== Glycine max LOC100194422 (Histidine kinase/HSP90-like ATPase domain-containing protein) ==

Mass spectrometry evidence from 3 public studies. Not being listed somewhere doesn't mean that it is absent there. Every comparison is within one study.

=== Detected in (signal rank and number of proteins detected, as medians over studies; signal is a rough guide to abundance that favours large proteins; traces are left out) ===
* leaf: no. 500 of 1900 (1 study)
* alternative protein food: no. 1000 of 4300 (1 study)
* seed: no. 1600 of 3500 (1 study)